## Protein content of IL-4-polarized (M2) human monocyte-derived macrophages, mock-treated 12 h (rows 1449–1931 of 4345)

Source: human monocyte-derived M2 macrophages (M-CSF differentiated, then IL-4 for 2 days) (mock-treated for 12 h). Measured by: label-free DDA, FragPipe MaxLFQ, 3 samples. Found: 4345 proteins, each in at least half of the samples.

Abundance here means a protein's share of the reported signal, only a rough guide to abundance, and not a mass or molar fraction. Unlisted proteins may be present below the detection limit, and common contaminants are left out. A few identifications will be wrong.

Gene	Accession	Amount (ppm)
PRKAR2A	P13861	81
ADAR	P55265	81
EIF5	P55010	81
DUSP3	P51452	81
PFKP	Q01813	81
RAB13	P51153	81
CBX5	P45973	81
NDUFA10	O95299	81
ADSS2	P30520	81
VTI1B	Q9UEU0	80
NDUFV1	P49821	80
TMEM63A	O94886	80
H1-0	P07305	80
IDH3B	O43837	80
EXOC7	Q9UPT5	80
SRC	P12931	80
IL1RN	P18510	80
NDUFA5	Q16718	80
BTF3L4	Q96K17	80
RAB27A	P51159	80
PNPLA6	Q8IY17	80
PCYOX1	Q9UHG3	80
ABRACL	Q9P1F3	80
CEBPZ	Q03701	79
DERA	Q9Y315	79
GPSM3	Q9Y4H4	79
VPS4B	O75351	79
GYG1	P46976	79
AP3B1	O00203	79
SELENOT	P62341	79
SRPK2	P78362	79
HPRT1	P00492	79
SRP54	P61011	79
CD82	P27701	79
CCRL2	O00421	79
NOP56	O00567	78
AGFG1	P52594	78
IL16	Q14005	78
SMAD2	Q15796	78
LAPTM5	Q13571	78
CMTM6	Q9NX76	78
OAT	P04181	78
TBCA	O75347	78
NIPSNAP3A	Q9UFN0	78
STRN	O43815	78
ACSF2	Q96CM8	77
SLC4A2	P04920	77
PPP1R9B	Q96SB3	77
TMX2	Q9Y320	77
MAPRE2	Q15555	77
CERS2	Q96G23	77
TMEM192	Q8IY95	77
BCLAF1	Q9NYF8	77
COPE	O14579	77
CCDC22	O60826	77
TAP1	Q03518	77
TMED4	Q7Z7H5	76
MMP14	P50281	76
ABHD16A	O95870	76
ARHGAP1	Q07960	76
RAB42	Q8N4Z0	76
DMAC1	Q96GE9	76
PARP4	Q9UKK3	76
DCXR	Q7Z4W1	76
ETF1	P62495	76
ATP13A1	Q9HD20	76
ABR	Q12979	76
SRRM2	Q9UQ35	76
DNPH1	O43598	76
SRPRA	P08240	76
STRIP1	Q5VSL9	76
DDX6	P26196	76
GMFB	P60983	75
APRT	P07741	75
DDRGK1	Q96HY6	75
SUCLA2	Q9P2R7	75
DAZAP1	Q96EP5	75
MTX1	Q13505	75
SORBS3	O60504	75
NDUFA8	P51970	74
PSMD12	O00232	74
TBC1D15	Q8TC07	74
HDHD5	Q9BXW7	74
PAXX	Q9BUH6	74
BZW1	Q7L1Q6	74
LCP2	Q13094	74
RPL36	Q9Y3U8	74
EXOSC3	Q9NQT5	74
RAB3GAP2	Q9H2M9	74
RAD50	Q92878	74
FRMD4A	Q9P2Q2	74
NMT1	P30419	74
NDUFB9	Q9Y6M9	74
DDX23	Q9BUQ8	74
NDUFC2	O95298	74
DNAJC13	O75165	73
XPNPEP1	Q9NQW7	73
NDUFB5	O43674	73
ARHGEF1	Q92888	73
SAMM50	Q9Y512	73
ATP5ME	P56385	73
ARHGAP17	Q68EM7	73
CLN5	O75503	73
PTMS	P20962	73
EIF3K	Q9UBQ5	73
DIAPH1	O60610	73
SNRPGP15	A8MWD9	73
NCF1	P14598	73
DOK3	Q7L591	73
SNX27	Q96L92	73
SERPINH1	P50454	73
CLIC4	Q9Y696	72
PIP4K2A	P48426	72
PML	P29590	72
UBE2V2	Q15819	72
DDI2	Q5TDH0	72
DDX19B	Q9UMR2	72
GFPT1	Q06210	72
NDUFB3	O43676	72
PTGS1	P23219	72
TSN	Q15631	72
ATG3	Q9NT62	72
PITRM1	Q5JRX3	72
LBR	Q14739	71
F13A1	P00488	71
TAF15	Q92804	71
IL4I1	Q96RQ9	71
TARDBP	Q13148	71
AIMP1	Q12904	71
ANXA13	P27216	71
ACO1	P21399	71
CHD4	Q14839	71
ALDH16A1	Q8IZ83	71
INF2	Q27J81	71
ISG15	P05161	71
ARF5	P84085	71
IARS1	P41252	70
UBE2L3	P68036	70
ANKRD44	Q8N8A2	70
EXOC1	Q9NV70	70
NAPRT	Q6XQN6	70
CTBS	Q01459	70
EIF3L	Q9Y262	70
INPPL1	O15357	70
PDCD10	Q9BUL8	70
PARVG	Q9HBI0	70
FAH	P16930	69
FUNDC2	Q9BWH2	69
NAPG	Q99747	69
GSS	P48637	69
SNX8	Q9Y5X2	69
MAPK14	Q16539	69
AP3M1	Q9Y2T2	69
AGPAT4	Q9NRZ5	69
SPAG9	O60271	69
OSTM1	Q86WC4	69
ERLIN1	O75477	69
THEMIS2	Q5TEJ8	69
COX7C	P15954	69
SNRPA1	P09661	69
CD163	Q86VB7	69
UBAP2L	Q14157	69
MAP2K2	P36507	69
CDIPT	O14735	68
MOB4	Q9Y3A3	68
SUPT16H	Q9Y5B9	68
PEA15	Q15121	68
DDX39A	O00148	68
VAMP7	P51809	68
HSDL2	Q6YN16	68
NFAM1	Q8NET5	68
FIG4	Q92562	68
MAN1B1	Q9UKM7	68
MYO1E	Q12965	68
PSMB10	P40306	68
FUCA2	Q9BTY2	67
RSU1	Q15404	67
MCOLN1	Q9GZU1	67
POLR2B	P30876	67
UPP1	Q16831	67
SNRPF	P62306	67
TOR1B	O14657	67
SRSF10	O75494	67
CISD2	Q8N5K1	67
CTBP1	Q13363	66
BCKDK	O14874	66
STX8	Q9UNK0	66
TEX264	Q9Y6I9	66
CA2	P00918	66
PSME3	P61289	66
CEPT1	Q9Y6K0	66
SDHB	P21912	66
PRPF8	Q6P2Q9	66
SPG21	Q9NZD8	66
YKT6	O15498	66
EIF3E	P60228	66
VKORC1L1	Q8N0U8	66
KPNA6	O60684	66
PRKCD	Q05655	65
GMPR2	Q9P2T1	65
OSBPL8	Q9BZF1	65
SLC35A4	L0R6Q1	65
RRAS	P10301	65
BPNT2	Q9NX62	65
PDLIM5	Q96HC4	65
DGLUCY	Q7Z3D6	65
SLC31A1	O15431	65
STX3	Q13277	65
PITPNA	Q00169	65
RBM25	P49756	65
RHOT2	Q8IXI1	65
CPSF2	Q9P2I0	65
SIGLEC7	Q9Y286	65
PDAP1	Q13442	65
UBXN4	Q92575	65
HIBCH	Q6NVY1	65
TPMT	P51580	65
MANBA	O00462	64
MAP2K1	Q02750	64
DES	P17661	64
ELMOD2	Q8IZ81	64
TNS3	Q68CZ2	64
BRI3	O95415	64
GBP1	P32455	64
SARS1	P49591	64
SCAMP4	Q969E2	64
OXSR1	O95747	64
DKC1	O60832	64
SNX18	Q96RF0	63
KDSR	Q06136	63
CD58	P19256	63
PDS5B	Q9NTI5	63
BAG6	P46379	63
ATAD3A	Q9NVI7	63
UBXN1	Q04323	63
RETREG3	Q86VR2	63
RNASEH2B	Q5TBB1	63
NSUN2	Q08J23	63
PON2	Q15165	63
PNKD	Q8N490	63
CHMP6	Q96FZ7	63
DNMT1	P26358	63
EIF3G	O75821	63
RIN3	Q8TB24	63
AARS1	P49588	62
TLR8	Q9NR97	62
HNMT	P50135	62
SLC15A3	Q8IY34	62
COMMD5	Q9GZQ3	62
TRIM21	P19474	62
EIF3D	O15371	62
PEX11B	O96011	62
SRSF9	Q13242	62
SNTB1	Q13884	62
GBE1	Q04446	62
BPNT1	O95861	62
PTPA	Q15257	61
HS1BP3	Q53T59	61
FAM3C	Q92520	61
UBE2D3	P61077	61
TM9SF4	Q92544	61
ELMO1	Q92556	61
SNX30	Q5VWJ9	61
TTLL12	Q14166	61
DPM3	Q9P2X0	61
U2AF1	Q01081	61
PRDX2	P32119	61
RHOT1	Q8IXI2	61
EIF3J	O75822	61
BOLA2	Q9H3K6	61
PIP4P1	Q86T03	61
BTF3	P20290	61
TMEM256	Q8N2U0	61
RINT1	Q6NUQ1	61
STX11	O75558	61
SRSF6	Q13247	60
MOB1A	Q9H8S9	60
RO60	P10155	60
ENG	P17813	60
SEC23IP	Q9Y6Y8	60
ACTR1B	P42025	60
CLPP	Q16740	60
PREP	P48147	60
STEAP3	Q658P3	60
CD99L2	Q8TCZ2	60
SNRNP200	O75643	60
SORD	Q00796	60
LNPK	Q9C0E8	60
UBA2	Q9UBT2	60
RPS29	P62273	60
TBCB	Q99426	60
PAPSS1	O43252	60
ACSL5	Q9ULC5	59
HNRNPH3	P31942	59
PPP1CC	P36873	59
LARS1	Q9P2J5	59
ABHD6	Q9BV23	59
TOM1L2	Q6ZVM7	59
DHCR24	Q15392	59
QDPR	P09417	59
SYNJ2BP	P57105	59
SRSF5	Q13243	59
CAD	P27708	59
NDUFS4	O43181	59
UPF1	Q92900	59
ABCD3	P28288	59
KRAS	P01116	59
OLA1	Q9NTK5	59
NASP	P49321	59
ADGRE2	Q9UHX3	59
HDAC2	Q92769	59
NAP1L4	Q99733	59
NRP1	O14786	59
CERS6	Q6ZMG9	59
UNC93B1	Q9H1C4	58
BLMH	Q13867	58
MMUT	P22033	58
MSRA	Q9UJ68	58
FKBP5	Q13451	58
COX6B1	P14854	58
NOP58	Q9Y2X3	58
EXOSC10	Q01780	58
MAN2A1	Q16706	58
ST14	Q9Y5Y6	58
PLXNC1	O60486	58
CIAPIN1	Q6FI81	58
SNX9	Q9Y5X1	58
NECAP2	Q9NVZ3	58
EIF6	P56537	58
CPOX	P36551	58
DOCK8	Q8NF50	58
ARHGAP30	Q7Z6I6	58
SAE1	Q9UBE0	58
TOR1AIP2	Q8NFQ8	58
GDI1	P31150	58
NUP62	P37198	57
RMC1	Q96DM3	57
TMEM30A	Q9NV96	57
SPTLC1	O15269	57
HINT3	Q9NQE9	57
ZNF622	Q969S3	57
ATIC	P31939	57
PEX19	P40855	57
SEC24D	O94855	57
TTC1	Q99614	57
PREX1	Q8TCU6	57
GHDC	Q8N2G8	57
NMES1	Q9C002	57
CSNK2A2	P19784	57
GPD1L	Q8N335	57
RABGGTA	Q92696	56
FDPS	P14324	56
AKR7A2	O43488	56
PPP1CB	P62140	56
CPSF7	Q8N684	56
EMC10	Q5UCC4	56
WDR91	A4D1P6	56
RNF213	Q63HN8	56
ACSS1	Q9NUB1	56
TOR1A	O14656	56
CD33	P20138	56
PRRC1	Q96M27	56
EIF1	P41567	56
RMDN1	Q96DB5	56
DNAJA2	O60884	56
GALNT2	Q10471	56
CHIT1	Q13231	56
WDR37	Q9Y2I8	56
NHERF1	O14745	55
CSNK2A1	P68400	55
MMGT1	Q8N4V1	55
WASHC5	Q12768	55
EEPD1	Q7L9B9	55
MICOS10	Q5TGZ0	55
TOMM20	Q15388	55
SEC23B	Q15437	55
API5	Q9BZZ5	55
ACOX1	Q15067	55
DHRSX	Q8N5I4	55
SYVN1	Q86TM6	55
PITPNB	P48739	55
NRP2	O60462	55
PSMD9	O00233	55
SIGLEC9	Q9Y336	55
ARMC10	Q8N2F6	55
POFUT1	Q9H488	55
PPM1G	O15355	55
PPAN	Q9NQ55	55
BCAP29	Q9UHQ4	55
NUDC	Q9Y266	55
TMEM11	P17152	55
WDR11	Q9BZH6	54
USP7	Q93009	54
DCTN3	O75935	54
EIF2AK2	P19525	54
HIGD1A	Q9Y241	54
FXR1	P51114	54
CHMP4A	Q9BY43	54
LUC7L2	Q9Y383	54
CYSTM1	Q9H1C7	54
PCCA	P05165	54
FYB1	O15117	54
TFG	Q92734	54
PSMB5	P28074	54
SNRPE	P62304	54
DYNC1LI2	O43237	54
AHSA1	O95433	54
EMC2	Q15006	54
NUP210	Q8TEM1	54
EMC7	Q9NPA0	54
TIMMDC1	Q9NPL8	54
SNAP29	O95721	54
TACO1	Q9BSH4	54
NDUFB6	O95139	54
NUMB	P49757	54
RANBP1	P43487	54
FPR3	P25089	54
ATP2B1	P20020	54
EPN1	Q9Y6I3	54
POLDIP2	Q9Y2S7	54
SH3GL1	Q99961	53
RBM47	A0AV96	53
HARS1	P12081	53
ITGB5	P18084	53
AP1S2	P56377	53
IRF5	Q13568	53
SRRT	Q9BXP5	53
CTSG	P08311	53
RAB38	P57729	53
ANTXR2	P58335	53
RGS10	O43665	53
LMF2	Q9BU23	53
GCA	P28676	53
EIF4A2	Q14240	53
CRAT	P43155	53
SEL1L	Q9UBV2	53
ENOPH1	Q9UHY7	53
UBE2V1	Q13404	53
EDC4	Q6P2E9	53
CHMP2A	O43633	53
GATM	P50440	53
MAP1S	Q66K74	53
CARS2	Q9HA77	53
ACBD5	Q5T8D3	53
MAPKAPK3	Q16644	52
PPIG	Q13427	52
TLE3	Q04726	52
SEC24C	P53992	52
PCMT1	P22061	52
DARS2	Q6PI48	52
PPP1R2	P41236	52
GLTP	Q9NZD2	52
CHMP5	Q9NZZ3	52
FECH	P22830	52
SARS2	Q9NP81	52
ARSA	P15289	52
PARP14	Q460N5	52
GCSH	P23434	52
CD46	P15529	52
GLRX3	O76003	52
CRYL1	Q9Y2S2	52
MMP9	P14780	52
IER3IP1	Q9Y5U9	52
LSS	P48449	52
BIN2	Q9UBW5	51
TCERG1	O14776	51
MCCC2	Q9HCC0	51
NUMA1	Q14980	51
CSK	P41240	51
UBR4	Q5T4S7	51
MAT2B	Q9NZL9	51
RANBP3	Q9H6Z4	51
NDUFV2	P19404	51
LY75	O60449	51
PACS1	Q6VY07	51
ERMP1	Q7Z2K6	51
APPL1	Q9UKG1	51
UQCRB	P14927	51
SUMO1	P63165	51
FAHD1	Q6P587	51
GOLGA4	Q13439	51
TARS1	P26639	50
PTRH2	Q9Y3E5	50